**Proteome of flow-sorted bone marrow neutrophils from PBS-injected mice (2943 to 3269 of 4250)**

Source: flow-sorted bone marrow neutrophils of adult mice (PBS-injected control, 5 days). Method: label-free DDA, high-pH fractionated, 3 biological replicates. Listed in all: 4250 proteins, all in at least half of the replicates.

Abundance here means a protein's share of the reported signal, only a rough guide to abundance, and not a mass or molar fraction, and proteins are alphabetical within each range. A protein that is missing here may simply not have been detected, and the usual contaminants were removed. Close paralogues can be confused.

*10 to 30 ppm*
- Abcc1 Multidrug resistance-associated protein 1
- Abcc4 ATP-binding cassette sub-family C member 4
- Abhd16a Phosphatidylserine lipase ABHD16A
- Abhd17b Alpha/beta hydrolase domain-containing protein 17B
- Acox1 Peroxisomal acyl-coenzyme A oxidase 1
- Adam17 Disintegrin and metalloproteinase domain-containing protein 17
- Adam19 Disintegrin and metalloproteinase domain-containing protein 19
- Adar Double-stranded RNA-specific adenosine deaminase
- Adprs ADP-ribosylhydrolase ARH3
- Akap10 A-kinase anchor protein 10, mitochondrial
- Akr1b10 aldose reductase
- Akr7a2 Aflatoxin B1 aldehyde reductase member 2
- Alg5 Dolichyl-phosphate beta-glucosyltransferase
- Anapc4 Anaphase-promoting complex subunit 4
- Ankhd1 Ankyrin repeat and KH domain containing 1
- Ap1s1 AP-1 complex subunit sigma-1A
- Apip Methylthioribulose-1-phosphate dehydratase
- Apoa1 Apolipoprotein A-I
- Arb2a Cotranscriptional regulator ARB2A
- Arg2 Arginase-2, mitochondrial
- Arhgap18 Rho GTPase-activating protein 18
- Arid1b AT-rich interactive domain-containing protein 1B
- Arih2 E3 ubiquitin-protein ligase ARIH2
- Arl3 ADP-ribosylation factor-like protein 3
- Arl6ip1 ADP-ribosylation factor-like protein 6-interacting protein 1
- Arl6ip4 ADP-ribosylation factor-like protein 6-interacting protein 4
- Arpc5l Actin-related protein 2/3 complex subunit 5-like protein
- Asf1a Histone chaperone ASF1A
- Atg9a Autophagy-related protein 9A
- Atp5f1d ATP synthase F(1) complex subunit delta, mitochondrial
- Atp5mf ATP synthase F(0) complex subunit f, mitochondrial
- Auh Methylglutaconyl-CoA hydratase, mitochondrial
- Baz2a Bromodomain adjacent to zinc finger domain protein 2A
- Bcap29 B-cell receptor-associated protein 29
- Bicd2 Protein bicaudal D homolog 2
- Bles03 UPF0696 protein C11orf68 homolog
- Borcs6 BLOC-1-related complex subunit 6
- Bphl Serine hydrolase BPHL
- Bpnt1 3'(2'),5'-bisphosphate nucleotidase 1
- Bpnt2 Golgi-resident adenosine 3',5'-bisphosphate 3'-phosphatase
- Brd2 Bromodomain-containing protein 2
- Brd7 Bromodomain-containing protein 7
- Brpf1 Peregrin
- Btaf1 B-TFIID TATA-box binding protein associated factor 1
- C1galt1c1 C1GALT1-specific chaperone 1
- Cbr4 3-oxoacyl-[acyl-carrier-protein] reductase
- Ccnd3 G1/S-specific cyclin-D3
- Cd2bp2 CD2 antigen cytoplasmic tail-binding protein 2
- Cd300a CMRF35-like molecule 8
- Cd33 Myeloid cell surface antigen CD33
- Cd68 Macrosialin
- Cdan1 Codanin-1
- Cdk5rap3 CDK5 regulatory subunit-associated protein 3
- Cdyl Chromodomain Y-like protein
- Ces1d Carboxylesterase 1D
- Cfap20 Cilia- and flagella-associated protein 20
- Chd1 Chromodomain-helicase-DNA-binding protein 1
- Chlsn Cholesin
- Chm Rab proteins geranylgeranyltransferase component A 1
- Chmp2b Charged multivesicular body protein 2b
- Chmp5 Charged multivesicular body protein 5
- Cib1 Calcium and integrin-binding protein 1
- Cip2a Protein CIP2A
- Cirbp Cold-inducible RNA-binding protein
- Clcc1 Chloride channel CLIC-like protein 1
- Cldn1 Claudin-1
- Cmtm6 CKLF-like MARVEL transmembrane domain-containing protein 6
- Cnnm4 Metal transporter CNNM4
- Cnot10 CCR4-NOT transcription complex subunit 10
- Cnp 2',3'-cyclic-nucleotide 3'-phosphodiesterase
- Cnpy4 Protein canopy homolog 4
- Cog1 Conserved oligomeric Golgi complex subunit 1
- Cog3 Conserved oligomeric Golgi complex subunit 3
- Cog5 Conserved oligomeric Golgi complex subunit 5
- Cog7 Conserved oligomeric Golgi complex subunit 7
- Commd4 COMM domain-containing protein 4
- Commd9 COMM domain-containing protein 9
- Cops7b COP9 signalosome complex subunit 7b
- Cpd Carboxypeptidase D
- Cpq Carboxypeptidase Q
- Cux1 Homeobox protein cut-like 1
- Cxxc1 CXXC-type zinc finger protein 1
- Cyb561a3 Lysosomal membrane ascorbate-dependent ferrireductase CYB561A3
- Dapk2 Death-associated protein kinase 2
- Dcaf11 DDB1- and CUL4-associated factor 11
- Dck Deoxycytidine kinase
- Dcun1d1 DCN1-like protein 1
- Decr1 2,4-dienoyl-CoA reductase [(3E)-enoyl-CoA-producing], mitochondrial
- Dennd11 DENN domain-containing protein 11
- Dennd4a DENN domain containing 4A
- Dhrs11 Dehydrogenase/reductase SDR family member 11
- Dicer1 Endoribonuclease Dicer
- Dis3l2 DIS3-like exonuclease 2
- Dlgap4 Disks large-associated protein 4
- Dnajb6 DnaJ homolog subfamily B member 6
- Dnajc10 DnaJ homolog subfamily C member 10
- Dnajc5 DnaJ homolog subfamily C member 5
- Dnase2 Deoxyribonuclease-2-alpha
- Dock1 Dedicator of cytokinesis protein 1
- Dok1 Docking protein 1
- Dut Deoxyuridine 5'-triphosphate nucleotidohydrolase
- Dynlt1 Dynein light chain Tctex-type 1
- Dyrk1a Dual specificity tyrosine-phosphorylation-regulated kinase 1A
- Ebna1bp2 Probable rRNA-processing protein EBP2
- Eci2 Enoyl-CoA delta isomerase 2
- Eif2d Eukaryotic translation initiation factor 2D
- Eif4enif1 Eukaryotic translation initiation factor 4E transporter
- Elmo2 Engulfment and cell motility protein 2
- Epn1 Epsin-1
- Ergic3 Endoplasmic reticulum-Golgi intermediate compartment protein 3
- Etv6 Transcription factor ETV6
- Exosc1 Exosome complex component CSL4
- Exosc2 Exosome complex component RRP4
- Exosc5 Exosome complex component RRP46
- Exosc6 Exosome complex component MTR3
- Exosc8 Exosome complex component RRP43
- Exosc9 Exosome complex component RRP45
- Fam3c Protein FAM3C
- Fcgr4 Low affinity immunoglobulin gamma Fc region receptor III-A
- Fibp Acidic fibroblast growth factor intracellular-binding protein
- Flad1 FAD synthase
- Fnta Protein farnesyltransferase/geranylgeranyltransferase type-1 subunit alpha
- Fuca2 Plasma alpha-L-fucosidase
- Gba1 Lysosomal acid glucosylceramidase
- Gclc Glutamate--cysteine ligase catalytic subunit
- Glmp Glycosylated lysosomal membrane protein
- Gna15 Guanine nucleotide-binding protein subunit alpha-15
- Gns N-acetylglucosamine-6-sulfatase
- Golga7 Golgin subfamily A member 7
- Gopc Golgi-associated PDZ and coiled-coil motif-containing protein
- Gpat3 Glycerol-3-phosphate acyltransferase 3
- Gpkow G-patch domain and KOW motifs-containing protein
- Gtf2e1 General transcription factor IIE subunit 1
- Gtf2f1 General transcription factor IIF subunit 1
- Gtf3c1 General transcription factor 3C polypeptide 1
- Gtpbp4 GTP-binding protein 4
- Hacd3 Very-long-chain (3R)-3-hydroxyacyl-CoA dehydratase 3
- Hadh Hydroxyacyl-coenzyme A dehydrogenase, mitochondrial
- Heatr6 HEAT repeat-containing protein 6
- Hibadh 3-hydroxyisobutyrate dehydrogenase, mitochondrial
- Hsd17b7 3-keto-steroid reductase/17-beta-hydroxysteroid dehydrogenase 7
- Hspa13 Heat shock 70 kDa protein 13
- Hspbp1 Hsp70-binding protein 1
- Hycc1 Hyccin
- Idi1 Isopentenyl-diphosphate Delta-isomerase 1
- Idua Alpha-L-iduronidase
- Ifi35 Interferon-induced 35 kDa protein homolog
- Ikbke Inhibitor of nuclear factor kappa-B kinase subunit epsilon
- Ints10 Integrator complex subunit 10
- Ints5 Integrator complex subunit 5
- Ints9 Integrator complex subunit 9
- Isoc2a Isochorismatase domain-containing protein 2A
- Itga6 Integrin alpha-6
- Itgb1bp1 Integrin beta-1-binding protein 1
- Iws1 Protein IWS1 homolog
- Klhdc4 Kelch domain-containing protein 4
- Kng1 Kininogen-1
- Krit1 Krev interaction trapped protein 1
- Krr1 KRR1 small subunit processome component homolog
- Lclat1 Lysocardiolipin acyltransferase 1
- Lipa Lysosomal acid lipase/cholesteryl ester hydrolase
- Lrpprc Leucine-rich PPR motif-containing protein, mitochondrial
- Lrrc25 Leucine-rich repeat-containing protein 25
- Lrrc57 Leucine-rich repeat-containing protein 57
- Lrrc8d Volume-regulated anion channel subunit LRRC8D
- Man1b1 Endoplasmic reticulum mannosyl-oligosaccharide 1,2-alpha-mannosidase
- Man1c1 alpha-1,2-Mannosidase
- Map2k6 Dual specificity mitogen-activated protein kinase kinase 6
- Mast3 Microtubule-associated serine/threonine-protein kinase 3
- Med14 Mediator of RNA polymerase II transcription subunit 14
- Mocs1 Molybdenum cofactor biosynthesis protein 1
- Mon1b Vacuolar fusion protein MON1 homolog B
- Mpeg1 Macrophage-expressed gene 1 protein
- Mtap S-methyl-5'-thioadenosine phosphorylase
- Mtch1 Mitochondrial carrier homolog 1
- Mtmr1 Phosphatidylinositol-3-phosphate phosphatase MTMR1
- Mxd1 Max dimerization protein 1
- Myd88 Myeloid differentiation primary response protein MyD88
- Naa16 N-alpha-acetyltransferase 16, NatA auxiliary subunit
- Naa25 N-alpha-acetyltransferase 25, NatB auxiliary subunit
- Naglu Alpha-N-acetylglucosaminidase
- Ndst1 Bifunctional heparan sulfate N-deacetylase/N-sulfotransferase 1
- Ndufa13 NADH dehydrogenase [ubiquinone] 1 alpha subcomplex subunit 13
- Nelfa Negative elongation factor A
- Nemp1 Nuclear envelope integral membrane protein 1
- Nfkbib NF-kappa-B inhibitor beta
- Nit2 Omega-amidase NIT2
- Nop9 Nucleolar protein 9
- Nosip Nitric oxide synthase-interacting protein
- Nubp2 Cytosolic Fe-S cluster assembly factor NUBP2
- Nudcd2 NudC domain-containing protein 2
- Nufip2 FMR1-interacting protein NUFIP2
- Nup62 Nuclear pore glycoprotein p62
- Paf1 RNA polymerase II-associated factor 1 homolog
- Paip1 Polyadenylate-binding protein-interacting protein 1
- Pan3 PAN2-PAN3 deadenylation complex subunit Pan3
- Pbdc1 Protein PBDC1
- Pcca Propionyl-CoA carboxylase alpha chain, mitochondrial
- Pccb Propionyl-CoA carboxylase beta chain, mitochondrial
- Pctp Phosphatidylcholine transfer protein
- Pcyt2 Ethanolamine-phosphate cytidylyltransferase
- Pdcl Phosducin-like protein
- Pelo Protein pelota homolog
- Pggt1b Geranylgeranyl transferase type-1 subunit beta
- Pi4kb Phosphatidylinositol 4-kinase beta
- Pin1 Peptidyl-prolyl cis-trans isomerase NIMA-interacting 1
- Pin4 Peptidyl-prolyl cis-trans isomerase NIMA-interacting 4
- Plcb3 1-phosphatidylinositol 4,5-bisphosphate phosphodiesterase beta-3
- Plekhg1 Pleckstrin homology domain containing, family G (with RhoGef domain) member 1
- Pold2 DNA polymerase delta subunit 2
- Polr2g DNA-directed RNA polymerase II subunit RPB7
- Ppfia1 Ppfia1 protein
- Ppp1r10 Serine/threonine-protein phosphatase 1 regulatory subunit 10
- Ppp1r2 Protein phosphatase inhibitor 2
- Ppp3cb Serine/threonine-protein phosphatase 2B catalytic subunit beta isoform
- Ppp4r2 Serine/threonine-protein phosphatase 4 regulatory subunit 2
- Prmt9 Protein arginine N-methyltransferase 9
- Prps2 Ribose-phosphate pyrophosphokinase 2
- Psme3ip1 PSME3-interacting protein
- Psmg1 Proteasome assembly chaperone 1
- Psmg2 Proteasome assembly chaperone 2
- Ptma Prothymosin alpha
- Ptpn23 Tyrosine-protein phosphatase non-receptor type 23
- Ptrh2 Peptidyl-tRNA hydrolase 2, mitochondrial
- Pus1 Pseudouridylate synthase 1 homolog
- Pus10 tRNA pseudouridine synthase Pus10
- Pxk PX domain-containing protein kinase-like protein
- Q91V76 Ester hydrolase C11orf54 homolog
- Rab33b Ras-related protein Rab-33B
- Rab37 Ras-related protein Rab-37
- Rabep2 Rab GTPase-binding effector protein 2
- Rapgef2 Rap guanine nucleotide exchange factor 2
- Rbbp5 Retinoblastoma-binding protein 5
- Rbck1 RanBP-type and C3HC4-type zinc finger-containing protein 1
- Rbks Ribokinase
- Rbm42 RNA-binding protein 42
- Rbm6 RNA binding motif protein 6
- Rbm7 RNA-binding protein 7
- Rdh11 Retinol dehydrogenase 11
- Reep3 Receptor expression-enhancing protein 3
- Rfx1 MHC class II regulatory factor RFX1
- Rgl2 Ral guanine nucleotide dissociation stimulator-like 2
- Rhbdf2 Inactive rhomboid protein 2
- Riox1 Ribosomal oxygenase 1
- Rnf130 E3 ubiquitin-protein ligase RNF130
- Rnf14 E3 ubiquitin-protein ligase RNF14
- Rngtt mRNA-capping enzyme
- Rsrc1 Serine/Arginine-related protein 53
- Rtf2 Replication termination factor 2
- Sap130 Histone deacetylase complex subunit SAP130
- Sap30bp SAP30-binding protein
- Scfd2 Sec1 family domain-containing protein 2
- Scyl1 N-terminal kinase-like protein
- Sdf4 45 kDa calcium-binding protein
- Selenot Thioredoxin reductase-like selenoprotein T
- Serpinc1 Antithrombin-III
- Setd7 Histone-lysine N-methyltransferase SETD7
- Sfswap Splicing factor, suppressor of white-apricot homolog
- Sfxn3 Sideroflexin-3
- Sh3bgrl Adapter Sh3bgrl
- Sh3glb2 Endophilin-B2
- Sla Src-like-adapter
- Slc35b2 Adenosine 3'-phospho 5'-phosphosulfate transporter 1
- Slc35c1 GDP-fucose transporter 1
- Slc66a3 Solute carrier family 66 member 3
- Smg8 Nonsense-mediated mRNA decay factor SMG8
- Smg9 Nonsense-mediated mRNA decay factor SMG9
- Smpd4 Sphingomyelin phosphodiesterase 4
- Snrk SNF-related serine/threonine-protein kinase
- Snrpd3 Small nuclear ribonucleoprotein Sm D3
- Snx12 Sorting nexin-12
- Spr Sepiapterin reductase
- Srbd1 S1 RNA-binding domain-containing protein 1
- Ssu72 RNA polymerase II subunit A C-terminal domain phosphatase SSU72
- Stfa3 Stefin-3
- Strn4 Striatin-4
- Stx12 Syntaxin-12
- Surf1 Surfeit locus protein 1
- Syap1 Synapse-associated protein 1
- Tab1 TGF-beta-activated kinase 1 and MAP3K7-binding protein 1
- Taf4 TATA-box binding protein associated factor 4
- Taf5 Transcription initiation factor TFIID subunit 5
- Taf7 Transcription initiation factor TFIID subunit 7
- Tapt1 Transmembrane anterior posterior transformation protein 1
- Tbc1d22a TBC1 domain family member 22A
- Tbc1d5 TBC1 domain family member 5
- Tbc1d8b TBC1 domain family member 8B
- Tbcc Tubulin-specific chaperone C
- Tesk2 Dual specificity testis-specific protein kinase 2
- Thoc7 THO complex subunit 7 homolog
- Tmc6 Transmembrane channel-like protein 6
- Tmem167a Protein kish-A
- Tnfsf13b Tumor necrosis factor ligand superfamily member 13B
- Tnpo2 Transportin-2
- Tns3 Tensin-3
- Top3b DNA topoisomerase 3-beta-1
- Trappc13 Trafficking protein particle complex subunit 13
- Trappc14 Trafficking protein particle complex subunit 14
- Trappc5 Trafficking protein particle complex subunit 5
- Tssc4 U5 small nuclear ribonucleoprotein TSSC4
- Ttll12 Tubulin--tyrosine ligase-like protein 12
- Ubash3b Ubiquitin-associated and SH3 domain-containing protein B
- Ube2a Ubiquitin-conjugating enzyme E2 A
- Ube2g1 Ubiquitin-conjugating enzyme E2 G1
- Ube2j1 Ubiquitin-conjugating enzyme E2 J1
- Ubr5 E3 ubiquitin-protein ligase UBR5
- Ufc1 Ubiquitin-fold modifier-conjugating enzyme 1
- Ufm1 Ubiquitin-fold modifier 1
- Ufsp2 Ufm1-specific protease 2
- Unc93b1 Protein unc-93 homolog B1
- Upf3b UPF3 regulator of nonsense transcripts homolog B (yeast)
- Vezf1 Vascular endothelial zinc finger 1
- Vps50 Syndetin
- Wdfy3 WD repeat and FYVE domain-containing protein 3
- Wdr18 WD repeat-containing protein 18
- Wdr7 WD repeat-containing protein 7
- Wdr70 WD repeat-containing protein 70
- Wdtc1 WD and tetratricopeptide repeats protein 1
- Wipi2 WD repeat domain phosphoinositide-interacting protein 2
- Xpo6 Exportin-6
- Xylt1 Xylosyltransferase 1
- Yeats4 YEATS domain-containing protein 4
- Yme1l1 ATP-dependent zinc metalloprotease YME1L1
- Ythdc1 YTH domain-containing protein 1
- Zfand2b AN1-type zinc finger protein 2B
- Zmynd8 Zinc finger, MYND-type containing 8
- Znf516 Zinc finger protein 516